== Mus musculus Ikzf1 (DNA-binding protein Ikaros) [Q03267] ==

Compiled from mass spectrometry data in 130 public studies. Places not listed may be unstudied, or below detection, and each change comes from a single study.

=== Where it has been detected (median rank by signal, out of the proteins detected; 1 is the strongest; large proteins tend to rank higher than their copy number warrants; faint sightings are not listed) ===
- bone marrow inflammatory monocytes: no. 470 of 6700 (1 study)
- bone marrow pro/pre-B cells: no. 570 of 4200 (1 study)
- CD4+ T cells: no. 750 of 6100 (9 studies, middle half 510 to 960)
- mast cells: no. 790 of 6600 (1 study)
- marginal zone B cells: no. 690 of 4900 (1 study)
- splenic marginal zone B cells: no. 690 of 4900 (1 study)
- naive CD8+ T cells: no. 700 of 4700 (2 studies)
- Th2 cells: no. 890 of 7200 (2 studies, 630 to 1100)
- activated CD4+ T cells: no. 720 of 4600 (2 studies, 420 to 1000)
- thymus: no. 940 of 7900 (2 studies, 930 to 960)
- T cells: no. 760 of 5100 (4 studies, 660 to 940)
- CD8+ T cells: no. 880 of 6500 (15 studies, middle half 790 to 1000)
- T-cell blasts: no. 710 of 4100 (1 study)
- spleen B cells: no. 840 of 5900 (2 studies, 800 to 890)
- Th17 cells: no. 820 of 4600 (2 studies, 320 to 1300)
- lymph node T cells: no. 1100 of 7000 (1 study)
- activated B cells: no. 1100 of 7800 (2 studies)
- induced regulatory T cells: no. 810 of 3800 (1 study)
- blood progenitor cells: no. 1200 of 8300 (1 study)
- naive CD4+ T cells: no. 780 of 3500 (4 studies, 570 to 1400)
- Hoxb8-FL cells: no. 710 of 2600 (1 study)
- leukemia stem cells: no. 1100 of 6100 (2 studies, 700 to 1500)
- microglia: no. 1100 of 6300 (7 studies, 380 to 2900)
- B cells: no. 1100 of 6000 (3 studies, 860 to 1200)
- blood basophils: no. 880 of 3700 (1 study)
- natural killer cells: no. 1000 of 4600 (1 study)
- pre-B cells: no. 840 of 3000 (2 studies, 780 to 890)
- spleen T cells: no. 880 of 3300 (1 study)
- activated splenocytes: no. 1100 of 5000 (1 study)
- cytotoxic T cells: no. 1300 of 6600 (5 studies, 1100 to 1500)
- blood myeloid cells: no. 1300 of 6000 (1 study)
- bone marrow: no. 1400 of 6200 (3 studies, 1200 to 3700)
- AML cells: no. 1300 of 5600 (1 study)
- splenic CD4+ T cells: no. 730 of 1700 (1 study)
- hematopoietic progenitor cells: no. 1600 of 6600 (1 study)
- bone marrow neutrophils: no. 1300 of 4000 (3 studies, 580 to 1700)
- spleen: no. 1800 of 7500 (9 studies, middle half 1400 to 1900)
- peritoneal exudate cells: no. 1500 of 4700 (1 study)
- bone marrow monocytes: no. 1400 of 4100 (1 study)
- peritoneal mast cells: no. 1700 of 4700 (1 study)
- preCFU-E bone marrow progenitors: no. 1600 of 4400 (1 study)
- Hoxb8-derived neutrophils: no. 1600 of 3900 (1 study)
- preMegE bone marrow progenitors: no. 1700 of 4200 (1 study)
- immortalized bone marrow-derived macrophages: no. 2000 of 5700 (2 studies, 1100 to 2900)
- BMA3.1A7 cells: no. 2000 of 5500 (1 study)
- Hoxb8 progenitor cells: no. 1900 of 4800 (1 study)
- inhibitory forebrain neurons: no. 1800 of 3800 (1 study)
- J774A.1 cells: no. 2300 of 5900 (1 study)
- splenic red pulp macrophages: no. 2400 of 6400 (1 study)
- spinal cord macrophages: no. 2900 of 8400 (1 study)
- BV-2 cells: no. 2500 of 6200 (3 studies, 2300 to 5500)
- γδT17 cells: no. 2500 of 6100 (1 study)
- lung neutrophils: no. 2100 of 4000 (2 studies, 1700 to 2500)
- IMG microglial cells: no. 3100 of 7700 (2 studies, 2100 to 4000)
- fetal liver HSPCs: no. 2100 of 3800 (1 study)
- peritoneal macrophages: no. 2900 of 6800 (1 study)
- MutuDC cells: no. 2900 of 6400 (1 study)
- RAW264.7 cells: no. 2700 of 5500 (2 studies)
- cortical GFP-negative cells: no. 2300 of 3900 (2 studies, 2000 to 2600)
- femur: no. 3000 of 6200 (1 study)
- lineage-negative bone marrow cells: no. 2400 of 4000 (1 study)
- forearm bone: no. 3100 of 6400 (1 study)
- pelvis: no. 3100 of 6100 (1 study)
- bone marrow-derived macrophages: no. 3400 of 7000 (4 studies, 2600 to 4200)
- preosteoclasts: no. 3600 of 5600 (1 study)
- cultured microglia: no. 4100 of 7000 (1 study)

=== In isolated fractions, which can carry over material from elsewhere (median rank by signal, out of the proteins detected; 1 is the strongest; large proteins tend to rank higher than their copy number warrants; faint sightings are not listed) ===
- induced regulatory T cells, cell surface: no. 560 of 2400 (1 study)
- bone marrow neutrophils, neutrophil extracellular traps: no. 880 of 4600 (1 study)
- bone marrow, membranes: no. 1300 of 8500 (1 study)
- bone marrow, cytoplasm: no. 2000 of 7300 (1 study)

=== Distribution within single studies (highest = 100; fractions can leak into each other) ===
- microglia 100, cultured microglia 6, BV-2 cells 2

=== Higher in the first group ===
- B cells purified from lymph nodes of adult C57BL/6 mice; anti-CD40 (40 h) vs naive: 1.5x (n=3)
- B cells purified from lymph nodes of adult C57BL/6 mice; anti-CD40 + IL-4 (40 h) vs naive: 1.6x (n=3)
- B cells purified from lymph nodes of adult C57BL/6 mice; anti-IgM (40 h) vs naive: 1.7x (n=3)
- bone marrow-derived macrophages of C57BL/6 mice differentiated in culture with CSF1; LPS vs untreated: 2.7x (n=3)
- decellularized extracellular matrix of colon from mice; DSS colitis day 10 vs healthy: 2.4x (n=5)
- decellularized extracellular matrix of colon from mice; DSS colitis day 80 vs healthy: 2.2x (n=5)
- immortalized mouse macrophages (wild type); LPS (6 h) vs untreated: 2.3x (n=3)
- immortalized mouse macrophages with CRISPR MARCKS knockout; LPS (6 h) vs untreated, in MARCKS knockout cells: 4x (n=3)
- immortalized mouse macrophages with CRISPR MARCKS knockout; LPS (24 h) vs untreated, in MARCKS knockout cells: 3.5x (n=3)
- liver of mice; CDAHFD vs regular chow: quantified only in CDAHFD (n=6)
- MutuDC dendritic cell line from mouse; CpG vs mock: 3.2x (n=3)
- back skin of adult mice; imiquimod with vehicle gel vs vehicle gel only: 1.7x (n=6)
- flow-sorted splenic CD4+ T cells from Plasmodium chabaudi-infected mice at day 6 of infection; activated (CD11a-positive) vs control (CD11a-negative) CD4+ T cells, in P2rx7 knockout mice: 1.5x (n=3)

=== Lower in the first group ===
- splenic CD23+ B cells from mice, purified and stimulated in vitro; TLR9 ligand added vs none, in Rock1 knockout B cells stimulated with anti-IgM and anti-CD40: 1.3x (n=4)
- membrane fraction of bone marrow cells from INR leukemic mice co-cultured with bone marrow endothelial cells; Compound 27 Elovl1 inhibitor (7 days) vs vehicle: 3.2x (n=3)
- sorted CD45-intermediate B220-intermediate IgM-negative pro- and pre-B cell precursors from bone marrow of mice; leukemia with heterozygous mutant IL7R vs control pro/pre-B cells: 1.9x (n=3)
- sorted CD45-intermediate B220-intermediate IgM-negative pro- and pre-B cell precursors from bone marrow of mice; leukemia with homozygous mutant IL7R vs control pro/pre-B cells: 1.8x (n=3)
- primary CD4+ T cells from mice transduced with an empty vector; CD3/CD28 activation for 48 h vs non-stimulated, empty vector: 1.6x (n=4)
- immortalized bone-marrow-derived macrophages from mice; Pam3CSK4 priming then transfected lipid IVa vs untreated: 3.4x (n=3)

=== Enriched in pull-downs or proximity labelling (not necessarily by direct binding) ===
- anti-HA pull-downs from mouse B3 pre-B cells; HA-IKZF1 wild-type pull-down vs control cells pull-down: 150x (n=3)
- BCR-ABL1 transformed mouse pre-B leukemia cells expressing Ikzf1 and Ikzf3 (non-targeting control CRISPR), anti-beta-catenin pull-downs vs BCR-ABL1 transformed mouse pre-B leukemia cells expressing Ikzf1 and Ikzf3 (non-targeting control CRISPR), anti-IgG control pull-downs; anti-beta-catenin pull-down vs IgG control pull-down, in wild-type cells: quantified only in WT beta-catenin IP (n=3)
- BCR-ABL1 transformed mouse pre-B leukemia cells with Ikzf1 and Ikzf3 dual CRISPR knockout, anti-beta-catenin pull-downs vs BCR-ABL1 transformed mouse pre-B leukemia cells with Ikzf1 and Ikzf3 dual CRISPR knockout, anti-IgG control pull-downs; anti-beta-catenin pull-down vs IgG control pull-down, in Ikzf1/Ikzf3 knockout cells: quantified only in KO beta-catenin IP (n=3)
- immunoprecipitates from BCR-ABL1-transformed mouse pre-B leukemia cells with inducible beta-catenin stabilization; anti-beta-catenin pull-down vs control IgG: quantified only in beta-catenin IP (n=3)
- streptavidin pull-downs from mouse MuTuDC dendritic cells expressing TurboID-IRAP; biotin added vs no biotin, after yeast cell uptake: quantified only in with biotin (n=4)

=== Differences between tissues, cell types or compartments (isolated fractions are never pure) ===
- Mus musculus; cTECs vs mTECs: 1.5x higher (n=3)
- Mus musculus; pDC vs cDC1: 1.9x higher (n=4)
- Mus musculus T-cell blasts; TIS vs parental cell lysate: 8.4x lower (n=3)
- Mus musculus T-cell blasts; exosomes vs parental cell lysate: 39x lower (n=3)
- Mus musculus T-cell blasts; TIS vs parental cell lysate: 7.1x lower (n=3)
- Mus musculus T-cell blasts; exosomes vs parental cell lysate: 9.3x lower (n=3)

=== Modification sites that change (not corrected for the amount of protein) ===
- S63 phosphorylation (Q03267): mouse Ba/F3 pro-B cells expressing JAK2; JAK2 V617F vs wild-type JAK2, both untreated: 4.4x lower (n=4)
- S63 phosphorylation (Q03267): mouse Ba/F3 pro-B cells expressing JAK2; EPO vs untreated, wild-type JAK2: 5x lower (n=4)
- S63 phosphorylation (Q03267): mouse Ba/F3 pro-B cells expressing JAK2; ruxolitinib and EPO vs EPO alone, wild-type JAK2: 2x higher (n=4)